**BP0559, Probable aminotransferase in Bordetella pertussis**

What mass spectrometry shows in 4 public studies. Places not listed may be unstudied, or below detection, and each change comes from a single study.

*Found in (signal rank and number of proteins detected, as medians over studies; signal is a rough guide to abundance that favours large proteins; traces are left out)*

  cultured cells — rank 640 of 1500 (3 studies, 510 to 670)

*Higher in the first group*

  hfq deletion vs wild type, both in iron-depleted medium — Bordetella pertussis Tohama I cultured in Steiner-Scholte medium — 1.6x (n=4)
  iron-depleted vs iron-replete medium, hfq mutant — Bordetella pertussis Tohama I cultured in Steiner-Scholte medium — 2.1x (n=4)